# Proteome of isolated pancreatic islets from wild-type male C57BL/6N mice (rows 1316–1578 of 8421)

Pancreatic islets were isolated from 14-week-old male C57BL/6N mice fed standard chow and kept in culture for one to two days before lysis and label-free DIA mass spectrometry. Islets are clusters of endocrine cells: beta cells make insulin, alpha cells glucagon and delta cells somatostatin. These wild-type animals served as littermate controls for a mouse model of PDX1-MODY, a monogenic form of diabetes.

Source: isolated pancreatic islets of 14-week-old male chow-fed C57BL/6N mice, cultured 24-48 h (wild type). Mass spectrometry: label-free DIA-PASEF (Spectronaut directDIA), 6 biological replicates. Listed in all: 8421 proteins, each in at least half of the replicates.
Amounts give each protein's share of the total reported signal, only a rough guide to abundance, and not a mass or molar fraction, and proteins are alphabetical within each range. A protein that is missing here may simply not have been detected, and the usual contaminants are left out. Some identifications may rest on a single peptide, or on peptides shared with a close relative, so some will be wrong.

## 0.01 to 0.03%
Gene name,Description
Abcb7,"Iron-sulfur clusters transporter ABCB7, mitochondrial"
Abce1,ATP-binding cassette sub-family E member 1
Acad9,"Complex I assembly factor ACAD9, mitochondrial"
Acadm,"Medium-chain specific acyl-CoA dehydrogenase, mitochondrial"
Acin1,Apoptotic chromatin condensation inducer in the nucleus
Acox1,Peroxisomal acyl-coenzyme A oxidase 1
Acp6,Lysophosphatidic acid phosphatase type 6
Adi1,Acireductone dioxygenase
Afg3l2,Mitochondrial inner membrane m-AAA protease component AFG3L2
Agfg1,Arf-GAP domain and FG repeat-containing protein 1
Akr7a2,Aflatoxin B1 aldehyde reductase member 2
Alad,Delta-aminolevulinic acid dehydratase
Ap1s2,AP-1 complex subunit sigma-2
Ap3d1,AP-3 complex subunit delta-1
Arf5,ADP-ribosylation factor 5
Arf6,ADP-ribosylation factor 6
Arfgap1,ADP-ribosylation factor GTPase-activating protein 1
Asns,Asparagine synthetase [glutamine-hydrolyzing]
Atad1,Outer mitochondrial transmembrane helix translocase
Atxn10,Ataxin-10
Bag6,Large proline-rich protein BAG6
Bcl2l13,Bcl-2-like protein 13
Camk2b,Calcium/calmodulin-dependent protein kinase type II subunit beta
Camk2d,Calcium/calmodulin-dependent protein kinase type II subunit delta
Capn2,Calpain-2 catalytic subunit
Capza1,F-actin-capping protein subunit alpha-1
Cbs,Cystathionine beta-synthase
Cd47,Leukocyte surface antigen CD47
Cdh1,Cadherin-1
Cdh2,Cadherin-2
Cela1,Chymotrypsin-like elastase family member 1
Cela3b,Chymotrypsin-like elastase family member 3B
Chd6,Chromodomain-helicase-DNA-binding protein 6
Ckap5,Cytoskeleton-associated protein 5
Ckmt1,"Creatine kinase U-type, mitochondrial"
Clpx,"ATP-dependent clpX-like chaperone, mitochondrial"
Col1a1,Collagen alpha-1(I) chain
Col6a1,Collagen alpha-1(VI) chain
Cops3,COP9 signalosome complex subunit 3
Coro1b,Coronin-1B
Cox7b,"Cytochrome c oxidase subunit 7B, mitochondrial"
Cpa1,Carboxypeptidase A1
Cpn1,Carboxypeptidase N catalytic chain
Crk,Adapter molecule crk
Cryz,Quinone oxidoreductase
Cryzl2,Quinone oxidoreductase-like protein 2
Ctbs,Di-N-acetylchitobiase
Ctsz,Cathepsin Z
Cyrib,CYFIP-related Rac1 interactor B
Czib,CXXC motif containing zinc binding protein
Dazap1,DAZ-associated protein 1
Ddb1,DNA damage-binding protein 1
Dedd2,DNA-binding death effector domain-containing protein 2
Degs1,Sphingolipid delta(4)-desaturase DES1
Dhodh,"Dihydroorotate dehydrogenase (quinone), mitochondrial"
Dpp9,Dipeptidyl peptidase 9
Dsp,Desmoplakin
Dync1i2,Cytoplasmic dynein 1 intermediate chain 2
Dynlt1,Dynein light chain Tctex-type 1
Echdc1,Ethylmalonyl-CoA decarboxylase
Eci2,Enoyl-CoA delta isomerase 2
Ecpas,Proteasome adapter and scaffold protein ECM29
Eea1,Early endosome antigen 1
Eef1a2,Elongation factor 1-alpha 2
Efl1,Elongation factor-like GTPase 1
Eif2a,Eukaryotic translation initiation factor 2A
Eif3m,Eukaryotic translation initiation factor 3 subunit M
Eif4e,Eukaryotic translation initiation factor 4E
Elapor1,Endosome/lysosome-associated apoptosis and autophagy regulator 1
Emb,Embigin
Eps15l1,Epidermal growth factor receptor substrate 15-like 1
Eps8l2,Epidermal growth factor receptor kinase substrate 8-like protein 2
Esyt2,Extended synaptotagmin-2
Etf1,Eukaryotic peptide chain release factor subunit 1
Ezr,Ezrin
Faah,Fatty-acid amide hydrolase 1
Fam98b,Protein FAM98B
Fis1,Mitochondrial fission 1 protein
Flad1,FAD synthase
Fndc3a,Fibronectin type-III domain-containing protein 3A
G3bp1,Ras GTPase-activating protein-binding protein 1
Galk2,N-acetylgalactosamine kinase
Galnt1,Polypeptide N-acetylgalactosaminyltransferase 1
Gart,Trifunctional purine biosynthetic protein adenosine-3
Gfus,GDP-L-fucose synthase
Ghitm,Growth hormone-inducible transmembrane protein
Glp1r,Glucagon-like peptide 1 receptor
Glrx3,Glutaredoxin-3
Gna13,Guanine nucleotide-binding protein subunit alpha-13
Golga4,Golgin subfamily A member 4
Gpd1,"Glycerol-3-phosphate dehydrogenase [NAD(+)], cytoplasmic"
Gps1,COP9 signalosome complex subunit 1
Gpx3,Glutathione peroxidase 3
Grpel1,"GrpE protein homolog 1, mitochondrial"
Gspt1,Eukaryotic peptide chain release factor GTP-binding subunit ERF3A
Gss,Glutathione synthetase
H3-5/H3-3a,Histone H3.3C
Hapln4,Hyaluronan and proteoglycan link protein 4
Hgfac,Hepatocyte growth factor activator serine protease
Hint3,Adenosine 5'-monophosphoramidase HINT3
Hmgb2,High mobility group protein B2
Hnrnph2,Heterogeneous nuclear ribonucleoprotein H2
Hspa13,Heat shock 70 kDa protein 13
Huwe1,E3 ubiquitin-protein ligase HUWE1
Ipo7,Importin-7
Khdrbs3,"KH domain-containing, RNA-binding, signal transduction-associated protein 3"
L2hgdh,"L-2-hydroxyglutarate dehydrogenase, mitochondrial"
Lamtor3,Ragulator complex protein LAMTOR3
Lancl2,LanC-like protein 2
Lbr,Delta(14)-sterol reductase LBR
Lpcat3,Lysophospholipid acyltransferase 5
Lrpap1,Alpha-2-macroglobulin receptor-associated protein
Lsm2,U6 snRNA-associated Sm-like protein LSm2
Lsm3,U6 snRNA-associated Sm-like protein LSm3
Lss,Lanosterol synthase
Luc7l3,Luc7-like protein 3
Lypla2,Acyl-protein thioesterase 2
Map2,Microtubule-associated protein 2
Map4,Microtubule-associated protein 4
Mbnl2,Muscleblind-like protein 2
Mecr,"Enoyl-[acyl-carrier-protein] reductase, mitochondrial"
Mien1,Migration and invasion enhancer 1
Mmut,"Methylmalonyl-CoA mutase, mitochondrial"
Mybbp1a,Myb-binding protein 1A
Myh10,Myosin-10
Myo5a,Unconventional myosin-Va
Myo6,Unconventional myosin-VI
Nae1,NEDD8-activating enzyme E1 regulatory subunit
Ndrg1,Protein NDRG1
Ndufb1,NADH dehydrogenase [ubiquinone] 1 beta subcomplex subunit 1
Ndufb6,NADH dehydrogenase [ubiquinone] 1 beta subcomplex subunit 6
Nenf,Neudesin
Neu1,Sialidase-1
Ngly1,Peptide-N(4)-(N-acetyl-beta-glucosaminyl)asparagine amidase
Nherf1,Na(+)/H(+) exchange regulatory cofactor NHE-RF1
Npepl1,Probable aminopeptidase NPEPL1
Nploc4,Nuclear protein localization protein 4 homolog
Nptn,Neuroplastin
Nt5c,"5'(3')-deoxyribonucleotidase, cytosolic type"
Nt5c2,Cytosolic purine 5'-nucleotidase
Ociad1,OCIA domain-containing protein 1
Otp,Homeobox protein orthopedia
Oxct1,"Succinyl-CoA:3-ketoacid coenzyme A transferase 1, mitochondrial"
P10404,MLV-related proviral Env polyprotein
Pafah1b2,Platelet-activating factor acetylhydrolase IB subunit alpha2
Paics,Bifunctional phosphoribosylaminoimidazole carboxylase/phosphoribosylaminoimidazole succinocarboxamide synthetase
Pak2,Serine/threonine-protein kinase PAK 2
Pax6,Paired box protein Pax-6
Pcmt1,Protein-L-isoaspartate(D-aspartate) O-methyltransferase
Pdcd10,Programmed cell death protein 10
Pdia2,Protein disulfide-isomerase A2
Pea15,Astrocytic phosphoprotein PEA-15
Pgm3,Phosphoacetylglucosamine mutase
Pgrmc2,Membrane-associated progesterone receptor component 2
Pmpca,Mitochondrial-processing peptidase subunit alpha
Pnlip,Pancreatic triacylglycerol lipase
Postn,Periostin
Ppfia3,Liprin-alpha-3
Prkar2b,cAMP-dependent protein kinase type II-beta regulatory subunit
Prmt1,Protein arginine N-methyltransferase 1
Prpf8,Pre-mRNA-processing-splicing factor 8
Prpsap2,Phosphoribosyl pyrophosphate synthase-associated protein 2
Prss2,Anionic trypsin-2
Prxl2b,Prostamide/prostaglandin F synthase
Psat1,Phosphoserine aminotransferase
Psma4,Proteasome subunit alpha type-4
Psmb8,Proteasome subunit beta type-8
Ptbp3,Polypyrimidine tract-binding protein 3
Ptgr1,Prostaglandin reductase 1
Ptgr2,Prostaglandin reductase 2
Ptgr3,Prostaglandin reductase-3
Ptma,Prothymosin alpha
Ptms,Parathymosin
Ptpn11,Tyrosine-protein phosphatase non-receptor type 11
Rab21,Ras-related protein Rab-21
Rab33b,Ras-related protein Rab-33B
Rac1,Ras-related C3 botulinum toxin substrate 1
Rad23b,UV excision repair protein RAD23 homolog B
Ralb,Ras-related protein Ral-B
Rangap1,Ran GTPase-activating protein 1
Recql5,ATP-dependent DNA helicase Q5
Reep5,Receptor expression-enhancing protein 5
Rer1,Protein RER1
Rhog,Rho-related GTP-binding protein RhoG
Rint1,RAD50-interacting protein 1
Rpl36,Large ribosomal subunit protein eL36
Rps27l,Small ribosomal subunit protein eS27-like
Rsl1d1,Ribosomal L1 domain-containing protein 1
Sae1,SUMO-activating enzyme subunit 1
Sart3,"Spliceosome associated factor 3, U4/U6 recycling protein"
Scamp3,Secretory carrier-associated membrane protein 3
Sec63,Translocation protein SEC63 homolog
Sephs1,"Selenide, water dikinase 1"
Septin11,Septin-11
Serbp1,SERPINE1 mRNA-binding protein 1
Sfxn2,Sideroflexin-2
Slc25a13,"Electrogenic aspartate/glutamate antiporter SLC25A13, mitochondrial"
Slc2a2,"Solute carrier family 2, facilitated glucose transporter member 2"
Slc30a8,Proton-coupled zinc antiporter SLC30A8
Slc33a1,Acetyl-coenzyme A transporter 1
Slc35g2,Solute carrier family 35 member G2
Slc7a5,Large neutral amino acids transporter small subunit 1
Smap,Small acidic protein
Smarce1,SWI/SNF-related matrix-associated actin-dependent regulator of chromatin subfamily E member 1
Smco1,Single-pass membrane and coiled-coil domain-containing protein 1
Snap25,Synaptosomal-associated protein 25
Sncb,Beta-synuclein
Snrnp200,U5 small nuclear ribonucleoprotein 200 kDa helicase
Snrpa,U1 small nuclear ribonucleoprotein A
Snrpf,Small nuclear ribonucleoprotein F
Snu13,NHP2-like protein 1
Snx4,Sorting nexin-4
Spcs3,Signal peptidase complex subunit 3
Srp14,Signal recognition particle 14 kDa protein
Srrm2,Serine/arginine repetitive matrix protein 2
Ssrp1,FACT complex subunit SSRP1
Stam2,Signal transducing adapter molecule 2
Stat3,Signal transducer and activator of transcription 3
Stk26,Serine/threonine-protein kinase 26
Strn4,Striatin-4
Stt3b,Dolichyl-diphosphooligosaccharide--protein glycosyltransferase subunit STT3B
Stx5,Syntaxin-5
Supt16h,FACT complex subunit SPT16
Syn1,Synapsin-1
Syne1,Nesprin-1
Tcea1,Transcription elongation factor A protein 1
Tcn2,Transcobalamin-2
Thumpd1,THUMP domain-containing protein 1
Timm17b,Mitochondrial import inner membrane translocase subunit Tim17-B
Tiprl,TIP41-like protein
Tm9sf2,Transmembrane 9 superfamily member 2
Tmed3,Transmembrane emp24 domain-containing protein 3
Tmed8,Protein TMED8
Tmem126a,Transmembrane protein 126A
Tmem205,Transmembrane protein 205
Tmem30a,Cell cycle control protein 50A
Tmem43,Transmembrane protein 43
Tor1b,Torsin-1B
Tor3a,Torsin-3A
Tpr,Nucleoprotein TPR
Tra2a,Transformer-2 protein homolog alpha
Trim42,Tripartite motif-containing protein 42
Ttll12,Tubulin--tyrosine ligase-like protein 12
Uba2,SUMO-activating enzyme subunit 2
Uba6,Ubiquitin-like modifier-activating enzyme 6
Ube2i,SUMO-conjugating enzyme UBC9
Ube2k,Ubiquitin-conjugating enzyme E2 K
Ubfd1,Ubiquitin domain-containing protein UBFD1
Ubr4,E3 ubiquitin-protein ligase UBR4
Ubtf,Nucleolar transcription factor 1
Ubxn4,UBX domain-containing protein 4
Umps,Uridine 5'-monophosphate synthase
Usp7,Ubiquitin carboxyl-terminal hydrolase 7
Vbp1,Prefoldin subunit 3
Vnn1,Pantetheinase
Vps26b,Vacuolar protein sorting-associated protein 26B
Wdr37,WD repeat-containing protein 37
Xpo1,Exportin-1
Xrcc6,X-ray repair cross-complementing protein 6
Ybx3,Y-box-binding protein 3
Yipf4,Protein YIPF4
Yme1l1,ATP-dependent zinc metalloprotease YME1L1
Zw10,Centromere/kinetochore protein zw10 homolog